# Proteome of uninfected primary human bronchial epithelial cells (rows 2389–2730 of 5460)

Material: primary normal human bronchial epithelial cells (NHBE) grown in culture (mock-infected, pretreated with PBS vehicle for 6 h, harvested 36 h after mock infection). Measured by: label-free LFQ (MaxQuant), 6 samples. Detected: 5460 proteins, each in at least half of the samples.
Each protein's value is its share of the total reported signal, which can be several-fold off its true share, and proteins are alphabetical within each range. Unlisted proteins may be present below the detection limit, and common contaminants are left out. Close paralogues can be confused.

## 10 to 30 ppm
symbol,protein
ABHD12,Lysophosphatidylserine lipase ABHD12
ACSL4,Long-chain-fatty-acid--CoA ligase 4
ACTR1B,Beta-centractin
ADISSP,Adipose-secreted signaling protein
AGO2,Protein argonaute-2
AKT1S1,Proline-rich AKT1 substrate 1
ALDH3A1,"Aldehyde dehydrogenase, dimeric NADP-preferring"
AMPD3,AMP deaminase 3
ANKHD1,Ankyrin repeat and KH domain-containing protein 1
ANO10,Anoctamin-10
ARFIP2,Arfaptin-2
ARHGEF37,Rho guanine nucleotide exchange factor 37
ARID1A,AT-rich interactive domain-containing protein 1A
ARMC1,Armadillo repeat-containing protein 1
ASAP2,"Arf-GAP with SH3 domain, ANK repeat and PH domain-containing protein 2"
ASCC1,Activating signal cointegrator 1 complex subunit 1
ASNS,Asparagine synthetase [glutamine-hydrolyzing]
ATG5,Autophagy protein 5
ATP1B1,Sodium/potassium-transporting ATPase subunit beta-1
ATP5MG,"ATP synthase F(0) complex subunit g, mitochondrial"
BAD,Bcl2-associated agonist of cell death
BAX,Apoptosis regulator BAX
BIRC6,Dual E2 ubiquitin-conjugating enzyme/E3 ubiquitin-protein ligase BIRC6
BRCC3,Lys-63-specific deubiquitinase BRCC36
BSDC1,BSD domain-containing protein 1
C11orf68,UPF0696 protein C11orf68
CA12,Carbonic anhydrase 12
CAMK2G,Calcium/calmodulin-dependent protein kinase type II subunit gamma
CAPN7,Calpain-7
CASP6,Caspase-6
CBL,E3 ubiquitin-protein ligase CBL
CCDC25,Coiled-coil domain-containing protein 25
CD151,CD151 antigen
CD81,CD81 antigen
CDCP1,CUB domain-containing protein 1
CDK18,Cyclin-dependent kinase 18
CDK5RAP3,CDK5 regulatory subunit-associated protein 3
CDK6,Cyclin-dependent kinase 6
CDS2,Phosphatidate cytidylyltransferase 2
CEBPZ,CCAAT/enhancer-binding protein zeta
CERS2,Ceramide synthase 2
CHTOP,Chromatin target of PRMT1 protein
CLASP2,CLIP-associating protein 2
CLCA2,Calcium-activated chloride channel regulator 2
CLIP4,CAP-Gly domain-containing linker protein 4
CLN5,Bis(monoacylglycero)phosphate synthase CLN5
CLPX,"ATP-dependent clpX-like chaperone, mitochondrial"
COA3,"Cytochrome c oxidase assembly factor 3 homolog, mitochondrial"
COG2,Conserved oligomeric Golgi complex subunit 2
COMMD9,COMM domain-containing protein 9
COPS8,COP9 signalosome complex subunit 8
CPPED1,Serine/threonine-protein phosphatase CPPED1
CPSF1,Cleavage and polyadenylation specificity factor subunit 1
CPSF7,Cleavage and polyadenylation specificity factor subunit 7
CPT1A,"Carnitine O-palmitoyltransferase 1, liver isoform"
DCAF7,DDB1- and CUL4-associated factor 7
DCPS,m7GpppX diphosphatase
DCTN3,Dynactin subunit 3
DDAH2,Putative hydrolase DDAH2
DDX18,ATP-dependent RNA helicase DDX18
DENND10/DENND10P1,DENN domain-containing protein 10
DERL1,Derlin-1
DERPC,Decreased expression in renal and prostate cancer protein
DNAJA3,"DnaJ homolog subfamily A member 3, mitochondrial"
DOHH,Deoxyhypusine hydroxylase
DPM1,Dolichol-phosphate mannosyltransferase subunit 1
DUSP23,Dual specificity protein phosphatase 23
DYNLT1,Dynein light chain Tctex-type 1
ECE1,Endothelin-converting enzyme 1
ECI2,Enoyl-CoA delta isomerase 2
EEF1AKMT4-ECE2/ECE2,EEF1AKMT4-ECE2 readthrough transcript protein
EFL1,Elongation factor-like GTPase 1
EHBP1,EH domain-binding protein 1
EIF1AD,Probable RNA-binding protein EIF1AD
EIF2B2,Translation initiation factor eIF2B subunit beta
EIF2B4,Translation initiation factor eIF2B subunit delta
EIF2B5,Translation initiation factor eIF2B subunit epsilon
EIF4G3,Eukaryotic translation initiation factor 4 gamma 3
EIPR1,EARP and GARP complex-interacting protein 1
ELP1,Elongator complex protein 1
EMC2,ER membrane protein complex subunit 2
EMC7,Endoplasmic reticulum membrane protein complex subunit 7
EPB41L5,Band 4.1-like protein 5
ERAP1,Endoplasmic reticulum aminopeptidase 1
ERBIN,Erbin
EXOC2,Exocyst complex component 2
FAM114A2,Protein FAM114A2
FAM50A/FAM50B,Protein FAM50A
FAM83A,Protein FAM83A
FAM91A1,Protein FAM91A1
FCHO2,F-BAR domain only protein 2
FEN1,Flap endonuclease 1
FHL3,Four and a half LIM domains protein 3
FIS1,Mitochondrial fission 1 protein
FLAD1,FAD synthase
FMR1,Fragile X messenger ribonucleoprotein 1
FOXK1,Forkhead box protein K1
FZD6,Frizzled-6
GALNT1,Polypeptide N-acetylgalactosaminyltransferase 1
GATD1,Glutamine amidotransferase-like class 1 domain-containing protein 1
GFM1,"Elongation factor G, mitochondrial"
GGA1,ADP-ribosylation factor-binding protein GGA1
GMDS,"GDP-mannose 4,6 dehydratase"
GNAI3,Guanine nucleotide-binding protein G(i) subunit alpha-3
GNAQ,Guanine nucleotide-binding protein G(q) subunit alpha
GPHN,Gephyrin
GRIPAP1,GRIP1-associated protein 1
GRSF1,G-rich sequence factor 1
GRWD1,Glutamate-rich WD repeat-containing protein 1
GSDMC,Gasdermin-C
GSTT1,Glutathione S-transferase theta-1
GTPBP1,GTP-binding protein 1
H2BC21/H2BC3/H2BC17/…,Histone H2B type 2-E
HDAC7,Histone deacetylase 7
HEATR1,HEAT repeat-containing protein 1
HIBADH,"3-hydroxyisobutyrate dehydrogenase, mitochondrial"
HLA-C,"HLA class I histocompatibility antigen, C alpha chain"
HMGN4,High mobility group nucleosome-binding domain-containing protein 4
HNRNPLL,Heterogeneous nuclear ribonucleoprotein L-like
HOOK1,Protein Hook homolog 1
HOPX,Homeodomain-only protein
HSPB8,Heat shock protein beta-8
HTT,Huntingtin
IGF1R,Insulin-like growth factor 1 receptor
IGSF3,Immunoglobulin superfamily member 3
IL1B,Interleukin-1 beta
IMPA1,Inositol monophosphatase 1
IRF3,Interferon regulatory factor 3
IRS1,Insulin receptor substrate 1
ISG20,Interferon-stimulated gene 20 kDa protein
IVD,"Isovaleryl-CoA dehydrogenase, mitochondrial"
KDSR,3-ketodihydrosphingosine reductase
KIDINS220,Kinase D-interacting substrate of 220 kDa
KIF13B,Kinesin-like protein KIF13B
KLK5,Kallikrein-5
KLK8,Kallikrein-8
LAMC1,Laminin subunit gamma-1
LCMT1,Leucine carboxyl methyltransferase 1
LLGL2,LLGL scribble cell polarity complex component 2
LMF2,Lipase maturation factor 2
LNPK,Endoplasmic reticulum junction formation protein lunapark
LRSAM1,E3 ubiquitin-protein ligase LRSAM1
LSM12,Protein LSM12
LSM14B,Protein LSM14 homolog B
LSM2,U6 snRNA-associated Sm-like protein LSm2
LUC7L3,Luc7-like protein 3
MAGT1,Dolichyl-diphosphooligosaccharide--protein glycosyltransferase subunit MAGT1
MAN2A1,Alpha-mannosidase 2
MAP2K3,Dual specificity mitogen-activated protein kinase kinase 3
MAP3K20,Mitogen-activated protein kinase kinase kinase 20
MAPKAPK2,MAP kinase-activated protein kinase 2
MARCKSL1,MARCKS-related protein
MBOAT2,Membrane-bound glycerophospholipid O-acyltransferase 2
MGST1,Microsomal glutathione S-transferase 1
MIA2,Melanoma inhibitory activity protein 2
MICOS10,MICOS complex subunit MIC10
MIPEP,Mitochondrial intermediate peptidase
MLEC,Malectin
MLF2,Myeloid leukemia factor 2
MMAB,Corrinoid adenosyltransferase MMAB
MOB4,MOB-like protein phocein
MOV10,Helicase MOV-10
MPHOSPH10,U3 small nucleolar ribonucleoprotein protein MPP10
MPP7,MAGUK p55 subfamily member 7
MRE11,Double-strand break repair protein MRE11
MRPL12,Large ribosomal subunit protein bL12m
MRPL13,Large ribosomal subunit protein uL13m
MRPL27,Large ribosomal subunit protein bL27m
MRPL3,Large ribosomal subunit protein uL3m
MRPL50,Large ribosomal subunit protein mL50
MRPS22,Small ribosomal subunit protein mS22
MRPS30,Large ribosomal subunit protein mL65
MRPS34,Small ribosomal subunit protein mS34
MRPS7,Small ribosomal subunit protein uS7m
MRPS9,Small ribosomal subunit protein uS9m
MT-CO2,Cytochrome c oxidase subunit 2
MTMR9,Myotubularin-related protein 9
MTREX,Exosome RNA helicase MTR4
NAPG,Gamma-soluble NSF attachment protein
NAT10,RNA cytidine acetyltransferase
NCBP1,Nuclear cap-binding protein subunit 1
NCF2,Neutrophil cytosol factor 2
NCK2,Cytoplasmic protein NCK2
NDUFB11,"NADH dehydrogenase [ubiquinone] 1 beta subcomplex subunit 11, mitochondrial"
NDUFB9,NADH dehydrogenase [ubiquinone] 1 beta subcomplex subunit 9
NEDD4,E3 ubiquitin-protein ligase NEDD4
NHERF2,Na(+)/H(+) exchange regulatory cofactor NHE-RF2
NOC2L,Nucleolar complex protein 2 homolog
NOC3L,Nucleolar complex protein 3 homolog
NOL3,Nucleolar protein 3
NOL6,Nucleolar protein 6
NRBF2,Nuclear receptor-binding factor 2
NT5DC3,5'-nucleotidase domain-containing protein 3
NUP160,Nuclear pore complex protein Nup160
NUP85,Nuclear pore complex protein Nup85
NUP88,Nuclear pore complex protein Nup88
P3H1,Prolyl 3-hydroxylase 1
PATJ,InaD-like protein
PDHX,"Pyruvate dehydrogenase protein X component, mitochondrial"
PDPK1/PDPK2P,3-phosphoinositide-dependent protein kinase 1
PDS5A,Sister chromatid cohesion protein PDS5 homolog A
PEF1,Peflin
PES1,Pescadillo homolog
PEX11B,Peroxisomal membrane protein 11B
PFDN1,Prefoldin subunit 1
PHF5A,PHD finger-like domain-containing protein 5A
PIGT,GPI-anchor transamidase component PIGT
PIK3R4,Phosphoinositide 3-kinase regulatory subunit 4
PLP2,Proteolipid protein 2
PLS1,Plastin-1
PLXNA1,Plexin-A1
PMM2,Phosphomannomutase 2
PMVK,Phosphomevalonate kinase
POLR2B,DNA-directed RNA polymerase II subunit RPB2
POLR2H,"DNA-directed RNA polymerases I, II, and III subunit RPABC3"
PPCS,Phosphopantothenate--cysteine ligase
PPP1R8,Nuclear inhibitor of protein phosphatase 1
PRCP,Lysosomal Pro-X carboxypeptidase
PREB,Guanine nucleotide-exchange factor SEC12
PRKD2,Serine/threonine-protein kinase D2
PRPF40A,Pre-mRNA-processing factor 40 homolog A
PRPSAP1,Phosphoribosyl pyrophosphate synthase-associated protein 1
PRPSAP2,Phosphoribosyl pyrophosphate synthase-associated protein 2
PTGES2,Prostaglandin E synthase 2
PTHLH,Parathyroid hormone-related protein
RAB27B,Ras-related protein Rab-27B
RAB35,Ras-related protein Rab-35
RABGAP1,Rab GTPase-activating protein 1
RABGGTB,Geranylgeranyl transferase type-2 subunit beta
RAD21,Double-strand-break repair protein rad21 homolog
RAD50,DNA repair protein RAD50
RAPH1,Ras-associated and pleckstrin homology domains-containing protein 1
RBM10,RNA-binding protein 10
RBM15,RNA-binding protein 15
REEP3,Receptor expression-enhancing protein 3
REL,Proto-oncogene c-Rel
RGS10,Regulator of G-protein signaling 10
RICTOR,Rapamycin-insensitive companion of mTOR
RIMOC1,RAB7A-interacting MON1-CCZ1 complex subunit 1
RIN1,Ras and Rab interactor 1
RMDN3,Regulator of microtubule dynamics protein 3
RND3,Rho-related GTP-binding protein RhoE
RNPS1,RNA-binding protein with serine-rich domain 1
RPA2,Replication protein A 32 kDa subunit
RPA3,Replication protein A 14 kDa subunit
RPL22L1,Ribosomal protein eL22-like
RRAGA/RRAGB,Ras-related GTP-binding protein A
RUFY1,RUN and FYVE domain-containing protein 1
SART1,U4/U6.U5 tri-snRNP-associated protein 1
SCO1,"Protein SCO1 homolog, mitochondrial"
SCRN2,Secernin-2
SDC4,Syndecan-4
SDCBP2,Syntenin-2
SERF2,Small EDRK-rich factor 2
SERPINE2,Glia-derived nexin
SF3B4,Splicing factor 3B subunit 4
SH2D3A,SH2 domain-containing protein 3A
SLC12A4,Solute carrier family 12 member 4
SLC25A11,Mitochondrial 2-oxoglutarate/malate carrier protein
SLC25A13,"Electrogenic aspartate/glutamate antiporter SLC25A13, mitochondrial"
SLC27A4,Long-chain fatty acid transport protein 4
SLC30A1,Proton-coupled zinc antiporter SLC30A1
SLC33A1,Acetyl-coenzyme A transporter 1
SLC44A2,Choline transporter-like protein 2
SMAD2,Mothers against decapentaplegic homolog 2
SMG9,Nonsense-mediated mRNA decay factor SMG9
SMTN,Smoothelin
SNAP29,Synaptosomal-associated protein 29
SNRPF,Small nuclear ribonucleoprotein F
SNX27,Sorting nexin-27
SNX5,Sorting nexin-5
SOAT1,Sterol O-acyltransferase 1
SON,Protein SON
SPATS2,Spermatogenesis-associated serine-rich protein 2
SPECC1,Cytospin-B
SPINT2,Kunitz-type protease inhibitor 2
SRA1,Steroid receptor RNA activator 1
SRC,Proto-oncogene tyrosine-protein kinase Src
SRPRB,Signal recognition particle receptor subunit beta
SRXN1,Sulfiredoxin-1
STAT2,Signal transducer and activator of transcription 2
STK3,Serine/threonine-protein kinase 3
STK38,Serine/threonine-protein kinase 38
TACC1,Transforming acidic coiled-coil-containing protein 1
TANC2,Protein TANC2
TAP2,Antigen peptide transporter 2
TBC1D10B,TBC1 domain family member 10B
TBC1D23,TBC1 domain family member 23
TBCE,Tubulin-specific chaperone E
TCEAL3/TCEAL5,Transcription elongation factor A protein-like 3
TEP1,Telomerase protein component 1
THUMPD1,THUMP domain-containing protein 1
TIMM10,Mitochondrial import inner membrane translocase subunit Tim10
TIMM9,Mitochondrial import inner membrane translocase subunit Tim9
TMED3,Transmembrane emp24 domain-containing protein 3
TMEM132A,Transmembrane protein 132A
TMEM30A,Cell cycle control protein 50A
TNFAIP3,Tumor necrosis factor alpha-induced protein 3
TOM1L1,TOM1-like protein 1
TOMM20,Mitochondrial import receptor subunit TOM20 homolog
TOP2B,DNA topoisomerase 2-beta
TOR1B,Torsin-1B
TOR4A,Torsin-4A
TPBG,Trophoblast glycoprotein
TRAPPC8,Trafficking protein particle complex subunit 8
TRNT1,"CCA tRNA nucleotidyltransferase 1, mitochondrial"
TSFM,"Elongation factor Ts, mitochondrial"
TSNAX,Translin-associated protein X
TSTD1,Thiosulfate:glutathione sulfurtransferase
TUBGCP2,Gamma-tubulin complex component 2
TXN2,"Thioredoxin, mitochondrial"
UBE2G1,Ubiquitin-conjugating enzyme E2 G1
UBQLN4,Ubiquilin-4
UEVLD,Ubiquitin-conjugating enzyme E2 variant 3
UFC1,Ubiquitin-fold modifier-conjugating enzyme 1
UPK3BL2/UPK3BL1,Uroplakin-3b-like protein 2
USP39,Ubiquitin carboxyl-terminal hydrolase 39
USP47,Ubiquitin carboxyl-terminal hydrolase 47
UTP14A,U3 small nucleolar RNA-associated protein 14 homolog A
UTRN,Utrophin
VPS11,Vacuolar protein sorting-associated protein 11 homolog
VPS13C,Intermembrane lipid transfer protein VPS13C
VPS18,Vacuolar protein sorting-associated protein 18 homolog
VPS26B,Vacuolar protein sorting-associated protein 26B
VPS33A,Vacuolar protein sorting-associated protein 33A
VPS33B,Vacuolar protein sorting-associated protein 33B
VPS37A,Vacuolar protein sorting-associated protein 37A
VSIG10L,V-set and immunoglobulin domain-containing protein 10-like
WDR43,WD repeat-containing protein 43
WDR47,WD repeat-containing protein 47
WDR82,WD repeat-containing protein 82
WFS1,Wolframin
WIPF2,WAS/WASL-interacting protein family member 2
XPO7,Exportin-7
YIPF5,Protein YIPF5
YME1L1,ATP-dependent zinc metalloprotease YME1L1
ZC3H11A,Zinc finger CCCH domain-containing protein 11A
ZC3H4,Zinc finger CCCH domain-containing protein 4
ZDHHC5,Palmitoyltransferase ZDHHC5
ZFPL1,Zinc finger protein-like 1
ZFR,Zinc finger RNA-binding protein
ZNF326,DBIRD complex subunit ZNF326